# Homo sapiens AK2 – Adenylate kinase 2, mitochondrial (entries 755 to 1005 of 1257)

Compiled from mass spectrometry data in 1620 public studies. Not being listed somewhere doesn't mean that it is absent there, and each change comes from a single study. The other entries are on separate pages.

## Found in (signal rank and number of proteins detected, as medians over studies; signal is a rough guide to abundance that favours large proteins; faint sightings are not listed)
- AGS cells — rank 1200 of 5300 (3 studies, 920 to 1300)
- H292 cells — rank 660 of 1700 (1 study)
- H9 embryonic stem cells — rank 1100 of 4600 (1 study)
- SEM cells — rank 1500 of 8100 (1 study)
- myoblasts — rank 840 of 2700 (2 studies, 620 to 1100)
- breast lobules — rank 490 of 900 (1 study)
- 3D intestinal model (Homo sapiens with Entamoeba histolytica) — rank 570 of 1200 (1 study)
- alveoli — rank 610 of 1400 (1 study)
- neural stem cell spheroids — rank 840 of 2600 (1 study)
- ACH-3P cells — rank 830 of 2600 (1 study)
- paraganglioma — rank 970 of 3500 (1 study)
- mural thrombus — rank 690 of 1700 (1 study)
- dermal fibroblasts — rank 1200 of 5300 (10 studies, middle half 910 to 1600)
- IMR-90 cells — rank 1500 of 7500 (1 study)
- HFF cells infected with parasites (Toxoplasma gondii with Homo sapiens) — rank 1100 of 4000 (1 study)
- cardiac fibroblasts — rank 960 of 3200 (2 studies, 790 to 1100)
- NCI-H838 cells — rank 960 of 3100 (1 study)
- A549 cells (Homo sapiens with Simian adenovirus Y25 with Severe acute respiratory syndrome coronavirus 2) — rank 1400 of 6400 (1 study)
- sonicate fluid — rank 740 of 1900 (2 studies, 660 to 830)
- ovary — rank 1000 of 3600 (2 studies, 690 to 1400)
- HFE145 cells — rank 850 of 2400 (1 study)
- BJ fibroblasts — rank 860 of 2500 (1 study)
- foreskin fibroblasts — rank 950 of 3000 (3 studies, 660 to 1400)
- H226 cells — rank 980 of 3100 (1 study)
- HFF-1 cells — rank 1200 of 4700 (4 studies, 820 to 1600)
- iPSC-derived neural cells — rank 1600 of 8300 (1 study)
- limbal epithelial stem cells — rank 1100 of 4100 (1 study)
- UMRC-2 cells — rank 860 of 2400 (1 study)
- carotid atherosclerotic plaque — rank 970 of 3000 (2 studies, 620 to 1300)
- PEER cells — rank 1000 of 3400 (1 study)
- mature scar — rank 670 of 1400 (1 study)
- LOUCY cells — rank 1100 of 3600 (1 study)
- HLE-B3 cells — rank 1200 of 4600 (1 study)
- MRC-5 cells (Homo sapiens with Simian adenovirus Y25 with Severe acute respiratory syndrome coronavirus 2) — rank 1400 of 5900 (1 study)
- sperm — rank 1200 of 4500 (6 studies, 700 to 2800)
- bronchoalveolar lavage fluid — rank 810 of 2000 (3 studies, 690 to 960)
- internal thoracic artery endothelial cells — rank 1000 of 3000 (1 study)
- sural nerve — rank 550 of 920 (1 study)
- differentiated SH-SY5Y cells — rank 670 of 1300 (1 study)
- gingiva — rank 700 of 1400 (1 study)
- trigeminal ganglion — rank 880 of 2300 (1 study)
- KGN cells — rank 1200 of 4100 (3 studies, 760 to 1200)
- MRC-5 cells — rank 1300 of 4700 (2 studies)
- uterine fluid — rank 920 of 2400 (1 study)
- amniotic fluid cells — rank 890 of 2200 (2 studies, 710 to 1100)
- spleen — rank 1100 of 3200 (1 study)
- pancreatic ductal adenocarcinoma cells — rank 720 of 1400 (1 study)
- embryoid bodies — rank 1600 of 7200 (1 study)
- meninges — rank 1000 of 2800 (2 studies, 860 to 1200)
- HFE cells — rank 790 of 1700 (1 study)
- myoblasts (Homo sapiens with Zika virus) — rank 1100 of 3300 (1 study)
- iPSC-derived neurons — rank 1600 of 6800 (6 studies, 670 to 2600)
- metastatic pancreatic ductal adenocarcinoma tumor — rank 1600 of 7000 (1 study)
- surgical drain fluid — rank 800 of 1700 (1 study)
- glomerulus — rank 840 of 1800 (4 studies, 540 to 930)
- bone marrow mesenchymal progenitor cells — rank 1200 of 3500 (1 study)
- mammary epithelial and breast cancer cell lines — rank 1300 of 4300 (1 study)
- ventricular zone — rank 1000 of 2600 (1 study)
- pancreatic stroma — rank 910 of 2000 (1 study)
- midbrain organoids — rank 1300 of 4400 (2 studies, 1300 to 1400)
- adipose-derived stem cells — rank 1200 of 3100 (1 study)
- C-33 A cells — rank 780 of 1400 (1 study)
- brain — rank 1500 of 4900 (4 studies, 1000 to 2100)
- endometrial organoids — rank 700 of 1100 (1 study)
- NCH82 cells — rank 1100 of 2600 (1 study)
- SiHa cells — rank 830 of 1400 (1 study)
- triple-negative breast cancer cells — rank 1100 of 2300 (1 study)
- hippocampus — rank 1500 of 4200 (3 studies, 1300 to 2000)
- hippocampal graft (Homo sapiens with Mus musculus) — rank 2000 of 7600 (1 study)
- bone marrow reticulocytes — rank 970 of 1700 (1 study)
- dorsolateral prefrontal cortex — rank 1200 of 2800 (1 study)
- MDA-MB-231-LM2 cells — rank 1800 of 5600 (1 study)
- pancreatic tumor stroma — rank 1000 of 1900 (1 study)
- fibroblasts (Homo sapiens with Human betaherpesvirus 5) — rank 2000 of 6900 (1 study)
- dental pulp stem cells — rank 1600 of 4400 (1 study)
- cortical organoids — rank 1700 of 4800 (5 studies, 510 to 2600)
- femoral artery — rank 1500 of 3600 (1 study)
- cerebellar cortex — rank 940 of 1500 (1 study)
- prefrontal cortex — rank 1700 of 5100 (2 studies, 1100 to 2400)
- lymph node perfusate — rank 940 of 1500 (1 study)
- infrarenal aorta — rank 1200 of 2300 (1 study)
- placenta barrier model — rank 2100 of 7000 (1 study)
- tear fluid — rank 1400 of 3200 (2 studies, 1200 to 1700)
- olfactory bulb — rank 1400 of 3000 (2 studies, 1200 to 1700)
- bile — rank 1200 of 2000 (2 studies, 1100 to 1200)
- brainstem — rank 1700 of 4000 (1 study)
- D283 Med cells — rank 2600 of 9600 (1 study)
- cytotrophoblast progenitor cells — rank 1500 of 2900 (1 study)
- stem cell-derived cerebral organoids — rank 2100 of 5600 (1 study)
- seminal vesicle — rank 1200 of 1800 (1 study)
- LM2 cells — rank 2400 of 7400 (1 study)
- Purkinje cells — rank 1600 of 3400 (1 study)
- white matter — rank 2100 of 5200 (2 studies, 1900 to 2200)
- mammary xenograft tumor (Homo sapiens with Mus musculus) — rank 2600 of 8100 (1 study)
- CA1 region of hippocampus — rank 2100 of 5300 (1 study)
- cortical plate — rank 1500 of 2600 (1 study)
- frontal lobe — rank 1600 of 3000 (1 study)
- medulla oblongata — rank 1600 of 2900 (1 study)
- cortical neurons — rank 1400 of 2200 (1 study)
- appendix — rank 1400 of 2000 (1 study)
- perirhinal cortex — rank 2200 of 4900 (1 study)
- meibomian gland carcinoma cells — rank 2000 of 3800 (1 study)
- entorhinal cortex — rank 2200 of 4800 (1 study)
- ovarian clear cell carcinoma cells — rank 2500 of 6100 (1 study)
- HFF-1 cells (Homo sapiens with Monkeypox virus) — rank 1800 of 3000 (1 study)
- CHME3 cells — rank 2000 of 3800 (1 study)
- WI-38 cells — rank 1700 of 2500 (1 study)
- frontal cortex — rank 2000 of 3700 (5 studies, 1100 to 2900)
- motor cortex — rank 1900 of 3000 (1 study)
- sensorimotor cortex — rank 1900 of 3200 (1 study)
- cerebral cortex — rank 2600 of 5600 (3 studies, 1500 to 2700)
- middle temporal gyrus — rank 2000 of 3200 (1 study)
- cultured breast cell line — rank 2900 of 6900 (1 study)
- cerebellum — rank 2200 of 3700 (5 studies, 1700 to 2300)
- blood — rank 2200 of 3400 (1 study)
- dentate gyrus — rank 2700 of 4900 (1 study)
- 3D bone model — rank 2300 of 3300 (1 study)
- premotor cortex — rank 2500 of 3700 (1 study)
- KM12L4a cells — rank 3500 of 5600 (1 study)
- temporal cortex — rank 3400 of 5300 (1 study)
- Flp-In T-REx 293 cells — rank 4600 of 8300 (1 study)
- TIG-3 cells — rank 4200 of 6700 (1 study)

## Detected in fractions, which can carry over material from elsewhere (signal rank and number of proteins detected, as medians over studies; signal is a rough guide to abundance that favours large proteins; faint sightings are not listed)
- HEK293T cells, mitochondria — rank 22 of 2800 (3 studies, 20 to 32)
- activated naive B cells, organelles — rank 13 of 470 (1 study)
- HEK293 cells, mitochondria — rank 38 of 2900 (7 studies, 4 to 170)
- K562 cells, mitochondria — rank 48 of 3100 (1 study)
- U2OS cells, mitochondrial membranes — rank 61 of 3600 (1 study)
- HEK293 cells, soluble fraction — rank 120 of 4300 (1 study)
- HAP1 cells, mitochondria — rank 100 of 2700 (1 study)
- THP-1 cells, culture medium — rank 88 of 2000 (1 study)
- K562 cells, mitochondria soluble fraction — rank 94 of 2200 (1 study)
- MDS-L cells, nucleus — rank 100 of 2400 (1 study)
- OMM2.5 cells, extracellular vesicles — rank 91 of 1600 (1 study)
- 3D bone model, culture medium — rank 140 of 2300 (1 study)
- HEK293F cells, microsomes — rank 170 of 3500 (1 study)
- HEK293 cells, nucleoplasm — rank 190 of 3700 (2 studies, 56 to 330)
- U937 cells, culture medium — rank 160 of 2100 (1 study)
- pancreatic ductal adenocarcinoma cells, secretome — rank 190 of 3100 (1 study)
- LS1034 cells, culture medium — rank 270 of 5700 (1 study)
- PLB-985 cells, extracellular vesicles (Homo sapiens with Aspergillus fumigatus) — rank 140 of 1500 (1 study)
- SH-SY5Y cells, mitochondria — rank 200 of 3000 (1 study)
- MDA-MB-231 cells, membranes — rank 240 of 4300 (1 study)
- HCT116 cells, cytoplasm — rank 210 of 3000 (2 studies, 190 to 220)
- Caco-2 cells, culture medium — rank 170 of 2000 (1 study)
- PLB-985 cells, extracellular vesicles — rank 150 of 1500 (1 study)
- U2OS cells, mitochondria — rank 180 of 2100 (1 study)
- induced pluripotent stem cells, mitochondria-enriched membranes — rank 230 of 3300 (1 study)
- umbilical vein endothelial cells, mitochondria (Homo sapiens with Acinetobacter baumannii) — rank 200 of 2600 (1 study)
- HD-MB03 cells, nucleus — rank 190 of 2200 (1 study)
- primary hepatocytes, culture medium — rank 120 of 870 (1 study)
- liver, low-speed pellet — rank 250 of 3600 (1 study)
- NCI-H358 cells in decellularized lung scaffold, extracellular matrix extract (Homo sapiens with Rattus norvegicus) — rank 230 of 3000 (1 study)
- SW480 cells, culture medium — rank 260 of 3700 (2 studies, 190 to 330)
- liver, mitochondria — rank 100 of 520 (1 study)
- umbilical vein endothelial cells, mitochondria — rank 250 of 2900 (1 study)
- liver, microsomes — rank 290 of 3800 (1 study)
- pancreatic cancer cell lines, cell surface — rank 280 of 3600 (1 study)
- engineered vascular tissue, soluble extract — rank 440 of 8100 (1 study)
- THP-1 macrophages, culture medium — rank 170 of 1200 (1 study)
- COLO 205 cells, culture medium — rank 240 of 2200 (1 study)
- K562 cells, mitochondria insoluble fraction — rank 260 of 2700 (1 study)
- U2OS cells, mitochondria-enriched membranes — rank 310 of 3900 (1 study)
- glomerulus, cellular fraction — rank 250 of 2300 (1 study)
- N/TERT keratinocytes, cell surface — rank 280 of 2800 (1 study)
- HepG2 cells, mitochondria — rank 220 of 1700 (1 study)
- NCI-H2081 cells, culture medium — rank 210 of 1400 (1 study)
- MIA PaCa-2 cells, soluble fraction — rank 240 of 2000 (1 study)
- metastatic melanoma tissue, extracellular vesicles — rank 440 of 6000 (1 study)
- foreskin fibroblasts, cytoplasm — rank 440 of 5900 (1 study)
- BJAB cells, cell surface — rank 180 of 940 (1 study)
- kidney tubulointerstitium, cellular fraction — rank 260 of 2000 (1 study)
- PC-3 cells, membranes — rank 400 of 4600 (1 study)
- PANC-1 cells, culture medium — rank 270 of 2000 (2 studies, 100 to 430)
- RKO cells, culture medium — rank 280 of 2200 (1 study)
- stomach, ultrafiltrate below 10 kDa — rank 240 of 1700 (1 study)
- iPSC-derived astrocytes, culture medium — rank 340 of 3100 (1 study)
- liver, RIPA-soluble fraction — rank 290 of 2200 (1 study)
- Kelly cells, plasma membrane — rank 360 of 3400 (1 study)
- HCC4018 cells, culture medium — rank 240 of 1500 (1 study)
- C-33 A cells, cytoplasm — rank 310 of 2300 (1 study)
- HT-29 cells, culture medium — rank 300 of 2200 (1 study)
- lung cancer cell lines, culture medium — rank 420 of 4100 (1 study)
- LN-308 cells, culture medium — rank 220 of 1100 (1 study)
- K562 cells, NP-40-soluble fraction — rank 490 of 5400 (1 study)
- LoVo cells, culture medium — rank 310 of 2100 (1 study)
- NCCIT cells, membranes — rank 400 of 3400 (1 study)
- K562 cells, lysosomes — rank 420 of 3700 (1 study)
- breast cancer cell lines, culture medium — rank 270 of 1500 (1 study)
- liver, S9 fraction — rank 210 of 850 (1 study)
- fibroblasts, mitochondria — rank 350 of 2300 (1 study)
- IMR-5 cells, plasma membrane — rank 490 of 4500 (1 study)
- HEK293F cells, cytoplasm — rank 560 of 5700 (1 study)
- LAPC-4 cells, extracellular vesicles — rank 560 of 5600 (1 study)
- HBEC34-KT cells, culture medium — rank 280 of 1400 (1 study)
- glioblastoma cells, mitochondria-associated membranes — rank 650 of 7500 (1 study)
- colorectal cancer organoids, culture medium — rank 460 of 3700 (1 study)
- MOLM-14 cells, extracellular vesicles — rank 400 of 2800 (1 study)
- HEK293 cells, culture medium — rank 330 of 1900 (2 studies, 220 to 440)
- retinal pigment epithelium, mitochondria-enriched fraction — rank 490 of 4100 (1 study)
- HaCaT cells, culture medium — rank 280 of 1300 (1 study)
- MEG-01 cells, secretome — rank 380 of 2300 (1 study)
- HEK293T cells, FUS droplets — rank 380 of 2400 (1 study)
- adipocytes, culture medium — rank 310 of 1600 (1 study)
- HCT116 cells, culture medium — rank 380 of 2400 (2 studies, 330 to 440)
- pancreatic cancer cell lines, culture medium — rank 520 of 4100 (1 study)
- NGP cells, plasma membrane — rank 600 of 5500 (1 study)
- skeletal muscle, mitochondria-enriched fraction — rank 270 of 1100 (1 study)
- BxPC-3 cells, culture medium — rank 420 of 2600 (1 study)
- MOLM-13 cells, mitochondria — rank 380 of 2100 (1 study)
- iPSC-derived motor neurons, synaptosomes — rank 480 of 3300 (1 study)
- retina, RIPA buffer extract — rank 570 of 4600 (1 study)
- blood, depleted of abundant proteins — rank 280 of 1100 (1 study)
- KM12L4a cells, culture medium — rank 450 of 2700 (1 study)
- fibroblasts, organelles — rank 700 of 6700 (1 study)
- leukocyte- and platelet-rich fibrin, culture medium — rank 260 of 900 (1 study)
- HCT116 cells, mitochondria — rank 380 of 1900 (2 studies, 60 to 700)
- MDA-MB-468 cells, culture medium — rank 440 of 2400 (1 study)
- colorectal cancer cell lines, culture medium — rank 580 of 4100 (1 study)
- glioblastoma cells, culture medium — rank 440 of 2300 (2 studies, 340 to 540)
- MCF10A cells, extracellular vesicles — rank 430 of 2100 (1 study)
- WI-26 fibroblasts, culture medium — rank 420 of 2000 (1 study)
- HCT116 cells, nucleus — rank 610 of 4100 (2 studies, 300 to 930)
- kidney organoids, cellular fraction — rank 630 of 4100 (1 study)
- fibroblasts, organelles (Homo sapiens with Murine respirovirus) — rank 810 of 6700 (1 study)
- blood plasma, extracellular vesicles — rank 510 of 2700 (2 studies, 280 to 740)
- MCF-12F cells, mitochondria — rank 470 of 2100 (1 study)
- fibroblasts, culture medium — rank 430 of 1700 (1 study)
- BLaER1 cells, chromatin — rank 720 of 4800 (1 study)
- fibroblasts, mitochondria-enriched membranes — rank 580 of 3100 (1 study)
- A549 cells, early endosomes (Homo sapiens with Influenza A virus) — rank 930 of 7400 (1 study)
- apoptotic bodies, extracellular vesicles — rank 510 of 2200 (1 study)
- fibroblasts, nucleus — rank 890 of 6600 (1 study)
- neuroblastoma xenograft, plasma membrane — rank 740 of 4400 (1 study)
- myotubes, culture medium — rank 570 of 2500 (1 study)
- HPDE cells, culture medium — rank 500 of 2000 (1 study)
- HNSCC cell lines, culture medium — rank 630 of 3000 (1 study)
- KG-1a cells, SMA-resistant membranes — rank 600 of 2700 (1 study)
- MDA-MB-231 cells, culture medium — rank 570 of 2300 (2 studies, 430 to 720)
- keratinocytes, culture medium — rank 480 of 1600 (1 study)
- NLF cells, plasma membrane — rank 790 of 4300 (1 study)
- brain microvascular endothelial cells, culture medium — rank 490 of 1700 (1 study)
- T47D cells, mitochondria — rank 550 of 2100 (1 study)
- SU-DHL-5 cells, chromatin — rank 710 of 3400 (1 study)
- fibroblasts, nucleus (Homo sapiens with Murine respirovirus) — rank 990 of 6600 (1 study)
- cancer-associated fibroblasts, culture medium — rank 790 of 4100 (1 study)
- HEK293T cells, lysosomes — rank 650 of 2700 (1 study)
- DOK cells, migrasomes — rank 600 of 2300 (1 study)
- NCI-H358 tumoroids, extracellular matrix extract — rank 630 of 2500 (1 study)
- MIA PaCa-2 cells, culture medium — rank 640 of 2500 (3 studies, 100 to 660)
- SH-SY5Y cells, plasma membrane — rank 870 of 4600 (1 study)
- HS-5 cells, culture medium — rank 560 of 1900 (1 study)